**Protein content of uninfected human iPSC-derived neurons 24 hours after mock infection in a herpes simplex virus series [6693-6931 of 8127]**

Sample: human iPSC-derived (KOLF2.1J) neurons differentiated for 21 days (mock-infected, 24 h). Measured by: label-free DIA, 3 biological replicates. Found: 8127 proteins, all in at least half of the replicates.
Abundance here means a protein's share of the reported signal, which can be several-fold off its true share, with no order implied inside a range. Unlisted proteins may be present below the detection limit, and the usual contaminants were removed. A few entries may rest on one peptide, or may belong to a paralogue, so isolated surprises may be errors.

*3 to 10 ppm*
- ATP-binding cassette sub-family A member 2 (ABCA2)
- Cholesterol transporter ABCA5 (ABCA5)
- Phospholipid-transporting ATPase ABCA7 (ABCA7)
- ATP-binding cassette sub-family B member 6 (ABCB6)
- Actin-related protein 5 (ACTR5)
- Acireductone dioxygenase (ADI1)
- Activity-dependent neuroprotector homeobox protein 2 (ADNP2)
- Cytosolic carboxypeptidase-like protein 5 (AGBL5)
- UDP-N-acetylglucosamine transferase subunit ALG13 (ALG13)
- Probable RNA/DNA demethylase ALKBH6 (ALKBH6)
- Ankyrin repeat domain-containing protein 27 (ANKRD27)
- Serine/threonine-protein phosphatase 6 regulatory ankyrin repeat subunit C (ANKRD52)
- Rho GTPase-activating protein 36 (ARHGAP36)
- ADP-ribosylation factor-like protein 6-interacting protein 6 (ARL6IP6)
- Attractin-like protein 1 (ATRNL1)
- Basic immunoglobulin-like variable motif-containing protein (BIVM)
- Bridge-like lipid transfer protein family member 2 (BLTP2)
- Bone morphogenetic protein receptor type-1A (BMPR1A)
- Bromodomain-containing protein 9 (BRD9)
- Bromodomain and PHD finger-containing protein 3 (BRPF3)
- BTB/POZ domain-containing protein 9 (BTBD9)
- Protein C1orf43 (C1orf43)
- Complement C2 (C2)
- UPF0488 protein C8orf33 (C8orf33)
- Calcineurin-binding protein cabin-1 (CABIN1)
- Coiled-coil and C2 domain-containing protein 1B (CC2D1B)
- Coiled-coil domain-containing protein 12 (CCDC12)
- Coiled-coil domain-containing protein 177 (CCDC177)
- Coiled-coil domain-containing protein 97 (CCDC97)
- T-complex protein 1 subunit zeta-2 (CCT6B)
- Membrane cofactor protein (CD46)
- Cadherin-11 (CDH11)
- Cyclin-dependent kinase 4 inhibitor D (CDKN2D)
- Cadherin EGF LAG seven-pass G-type receptor 2 (CELSR2)
- Histone H3-like centromeric protein A (CENPA)
- Cilia- and flagella-associated protein 36 (CFAP36)
- Small ribosomal subunit protein mS37 (CHCHD1)
- Chromodomain-helicase-DNA-binding protein 5 (CHD5)
- E3 ubiquitin-protein ligase CHFR (CHFR)
- Charged multivesicular body protein 4a (CHMP4A)
- Carbohydrate sulfotransferase 12 (CHST12)
- Carbohydrate sulfotransferase 14 (CHST14)
- Chromosome transmission fidelity protein 18 homolog (CHTF18)
- Citron Rho-interacting kinase (CIT)
- Cyclin-dependent kinases regulatory subunit 2 (CKS2)
- CAP-Gly domain-containing linker protein 4 (CLIP4)
- Nuclear envelope phosphatase-regulatory subunit 1 (CNEP1R1)
- Procollagen galactosyltransferase 2 (COLGALT2)
- Cytoplasmic tRNA 2-thiolation protein 1 (CTU1)
- Protein CUSTOS (CUSTOS)
- Transmembrane reductase CYB561D2 (CYB561D2)
- Cytochrome P450 3A7 (CYP3A7/CYP3A4/CYP3A5)
- DET1- and DDB1-associated protein 1 (DDA1)
- Probable ATP-dependent RNA helicase DDX59 (DDX59)
- Protein DENND6B (DENND6B)
- Ribonuclease 3 (DROSHA)
- tRNA-dihydrouridine(16/17) synthase [NAD(P)(+)]-like (DUS1L)
- E3 ubiquitin-protein ligase DZIP3 (DZIP3)
- Eukaryotic translation initiation factor 2-alpha kinase 3 (EIF2AK3)
- Very long chain fatty acid elongase 6 (ELOVL6)
- Ectoderm-neural cortex protein 1 (ENC1)
- Protein FAM107B (FAM107B)
- Protein FAM151B (FAM151B)
- Protein FAM234B (FAM234B)
- Protein FAM78B (FAM78B)
- Protein FAM98C (FAM98C)
- FAST kinase domain-containing protein 3, mitochondrial (FASTKD3)
- F-box only protein 31 (FBXO31)
- Glutamyl-tRNA(Gln) amidotransferase subunit C, mitochondrial (GATC)
- Intron Large complex component GCFC2 (GCFC2)
- Growth/differentiation factor 11 (GDF11)
- GMP reductase 1 (GMPR)
- Golgi phosphoprotein 3-like (GOLPH3L)
- Glutathione S-transferase theta-1 (GSTT1)
- Glucoside xylosyltransferase 1 (GXYLT1)
- 2-hydroxyacyl-CoA lyase 1 (HACL1)
- HAUS augmin-like complex subunit 2 (HAUS2)
- HIG1 domain family member 1C (HIGD1C/HIGD1A)
- HMG domain-containing protein 4 (HMGXB4)
- Hepatocyte nuclear factor 1-beta (HNF1B/HNF1A/HMBOX1)
- Homer protein homolog 2 (HOMER2)
- BLOC-2 complex member HPS3 (HPS3)
- Serine protease HTRA1 (HTRA1)
- Intraflagellar transport protein 81 homolog (IFT81)
- Mitochondrial inner membrane protease subunit 2 (IMMP2L)
- Phosphatidylinositol 4,5-bisphosphate 5-phosphatase A (INPP5J)
- Histone acetyltransferase KAT5 (KAT5)
- Histone acetyltransferase KAT6A (KAT6A)
- Potassium channel subfamily T member 2 (KCNT2)
- Keratinocyte-associated transmembrane protein 2 (KCT2)
- Lysine-specific demethylase 3A (KDM3A)
- Kinesin-like protein KIF7 (KIF7)
- Kelch domain-containing protein 9 (KLHDC9)
- Histone-lysine N-methyltransferase 2B (KMT2B)
- Ragulator complex protein LAMTOR4 (LAMTOR4)
- Lysosomal-associated transmembrane protein 4A (LAPTM4A)
- Ligand-dependent nuclear receptor corepressor-like protein (LCORL)
- LIM/homeobox protein Lhx5 (LHX5/LHX1)
- Protein lin-7 homolog B (LIN7B)
- LIX1-like protein (LIX1L)
- Protein LLP homolog (LLPH)
- Protein LTV1 homolog (LTV1)
- Mitogen-activated protein kinase kinase kinase 3 (MAP3K3)
- Ensconsin (MAP7)
- Methyl-CpG-binding domain protein 2 (MBD2)
- Membrane-bound transcription factor site-2 protease (MBTPS2)
- Probable guanine nucleotide exchange factor MCF2L2 (MCF2L2)
- Microspherule protein 1 (MCRS1)
- Mediator of RNA polymerase II transcription subunit 4 (MED4)
- Alpha-1,3-mannosyl-glycoprotein 2-beta-N-acetylglucosaminyltransferase (MGAT1)
- Mitoguardin 2 (MIGA2)
- Proliferation marker protein Ki-67 (MKI67)
- Matrix metalloproteinase-24 (MMP24)
- Large ribosomal subunit protein uL30m (MRPL30)
- Transcription termination factor 3, mitochondrial (MTERF3)
- 5-formyltetrahydrofolate cyclo-ligase (MTHFS)
- Phosphatidylinositol-3,5-bisphosphate 3-phosphatase MTMR8 (MTMR8)
- Unconventional myosin-XVI (MYO16)
- Unconventional myosin-Ie (MYO1E)
- Unconventional myosin-VIIb (MYO7B/MYO7A)
- NEDD4-binding protein 3 (N4BP3)
- Condensin-2 complex subunit G2 (NCAPG2)
- Nuclear distribution protein nudE-like 1 (NDEL1)
- Bifunctional heparan sulfate N-deacetylase/N-sulfotransferase 3 (NDST3)
- E3 ubiquitin-protein ligase NEDD4 (NEDD4)
- Endonuclease 8-like 2 (NEIL2)
- Neuropilin and tolloid-like protein 2 (NETO2)
- NF-kappa-B-activating protein (NKAP)
- Neuroligin-4, Y-linked (NLGN4Y)
- Neurexophilin-4 (NXPH4)
- ORM1-like protein 1 (ORMDL1)
- ORM1-like protein 2 (ORMDL2)
- Oxysterol-binding protein-related protein 3 (OSBPL3)
- Platelet-activating factor acetylhydrolase 2, cytoplasmic (PAFAH2)
- Paralemmin-3 (PALM3)
- Protein-L-isoaspartate O-methyltransferase domain-containing protein 2 (PCMTD2)
- Protein PET100 homolog, mitochondrial (PET100)
- Plakophilin-4 (PKP4)
- Xaa-Arg dipeptidase (PM20D2)
- Protection of telomeres protein 1 (POT1)
- Protein phosphatase inhibitor 2 (PPP1R2)
- PR domain zinc finger protein 10 (PRDM10)
- Protein arginine N-methyltransferase 9 (PRMT9)
- Ribose-phosphate pyrophosphokinase 2 (PRPS2)
- Tyrosine-protein phosphatase non-receptor type 3 (PTPN3)
- Receptor-type tyrosine-protein phosphatase kappa (PTPRK/PTPRM)
- Peroxidasin homolog (PXDN)
- R3H domain-containing protein 4 (R3HDM4)
- Prenylated Rab acceptor protein 1 (RABAC1)
- RPA-related protein RADX (RADX)
- Ras association domain-containing protein 5 (RASSF5)
- RCC1 and BTB domain-containing protein 1 (RCBTB1)
- Proto-oncogene c-Rel (REL)
- RELT-like protein 1 (RELL1)
- Ras and Rab interactor 2 (RIN2)
- Receptor-interacting serine/threonine-protein kinase 1 (RIPK1)
- E3 ubiquitin-protein ligase RNF14 (RNF14)
- E3 ubiquitin-protein ligase RNF152 (RNF152)
- SAC3 domain-containing protein 1 (SAC3D1)
- Histone-lysine N-methyltransferase SETD2 (SETD2)
- Splicing factor 3B subunit 5 (SF3B5)
- Kidney mitochondrial carrier protein 1 (SLC25A30)
- Mitochondrial coenzyme A transporter SLC25A42 (SLC25A42)
- Equilibrative nucleoside transporter 2 (SLC29A2)
- CMP-sialic acid transporter (SLC35A1)
- Neutral amino acid uniporter 4 (SLC36A4)
- Metal cation symporter ZIP14 (SLC39A14)
- Sodium-driven chloride bicarbonate exchanger (SLC4A10)
- Anion exchange protein 3 (SLC4A3)
- Protein-lysine N-methyltransferase SMYD4 (SMYD4)
- SNARE-associated protein Snapin (SNAPIN)
- Alpha-1-syntrophin (SNTA1)
- Sorting nexin-7 (SNX7)
- Sulfide:quinone oxidoreductase, mitochondrial (SQOR)
- Sulfiredoxin-1 (SRXN1)
- CMP-N-acetylneuraminate-beta-galactosamide-alpha-2,3-sialyltransferase 1 (ST3GAL1)
- Alpha-2,8-sialyltransferase 8B (ST8SIA2)
- STING ER exit protein (STEEP1)
- Serine/threonine-protein kinase 26 (STK26)
- Storkhead-box protein 2 (STOX2)
- Syntaxin-2 (STX2)
- SUN domain-containing ossification factor (SUCO)
- Polycomb protein SUZ12 (SUZ12)
- Synaptotagmin-4 (SYT4)
- Transcription initiation factor TFIID subunit 5 (TAF5)
- TAF5-like RNA polymerase II p300/CBP-associated factor-associated factor 65 kDa subunit 5L (TAF5L)
- Transgelin (TAGLN)
- TBC1 domain family member 20 (TBC1D20)
- Thrombospondin-3 (THBS3)
- Mitochondrial import inner membrane translocase subunit Tim10 B (TIMM10B)
- Tolloid-like protein 2 (TLL2/BMP1)
- Talin rod domain-containing protein 1 (TLNRD1)
- Bax inhibitor 1 (TMBIM6)
- Transmembrane and coiled-coil domains protein 2 (TMCC2)
- Transmembrane protein 151A (TMEM151A)
- Putative divalent cation/proton antiporter TMEM165 (TMEM165)
- Transmembrane protein 179 (TMEM179)
- Transmembrane protein 62 (TMEM62)
- Transmembrane protein 74 (TMEM74)
- Tumor necrosis factor receptor superfamily member 21 (TNFRSF21)
- Trinucleotide repeat-containing gene 6B protein (TNRC6B)
- Apoptosis-stimulating of p53 protein 2 (TP53BP2)
- TRAF3-interacting protein 1 (TRAF3IP1)
- E3 ubiquitin-protein ligase TRIM4 (TRIM4)
- tRNA dimethylallyltransferase (TRIT1)
- Testis-specific Y-encoded-like protein 1 (TSPYL1)
- Ubiquitin-associated protein 1 (UBAP1)
- NEDD8-conjugating enzyme UBE2F (UBE2F)
- Ubiquitin-conjugating enzyme E2 S (UBE2S)
- Ubiquitin carboxyl-terminal hydrolase 16 (USP16)
- Ubiquitin carboxyl-terminal hydrolase 28 (USP28)
- USP6 N-terminal-like protein (USP6NL)
- UV radiation resistance-associated gene protein (UVRAG)
- Very low-density lipoprotein receptor (VLDLR)
- Vacuolar protein sorting-associated protein 37D (VPS37D)
- von Willebrand factor A domain-containing protein 5B2 (VWA5B2)
- WASH complex subunit 3 (WASHC3)
- WD repeat-containing protein 25 (WDR25)
- Protein wntless homolog (WLS)
- Xylosyltransferase 2 (XYLT2)
- Transcriptional regulator Kaiso (ZBTB33)
- Palmitoyltransferase ZDHHC18 (ZDHHC18)
- E3 ubiquitin-protein ligase ZFP91 (ZFP91)
- Zinc finger translocation-associated protein (ZFTA)
- Zinc finger protein with KRAB and SCAN domains 1 (ZKSCAN1)
- Zinc finger protein 317 (ZNF317)
- Zinc finger protein 414 (ZNF414)
- Zinc finger protein 423 (ZNF423)
- Zinc finger protein 536 (ZNF536)
- Zinc finger protein 672 (ZNF672)
- Zinc finger protein 728 (ZNF728/ZNF208/ZNF676/…)

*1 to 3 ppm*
- ATP-binding cassette sub-family G member 4 (ABCG4)
- Muskelin (MKLN1)
- Polycomb group RING finger protein 2 (PCGF2)
- Peroxisomal membrane protein PEX13 (PEX13)
- POU domain, class 4, transcription factor 1 (POU4F1)
- E3 ubiquitin-protein ligase RNF13 (RNF13)
- Tigger transposable element-derived protein 2 (TIGD2)
- Zinc finger protein 292 (ZNF292)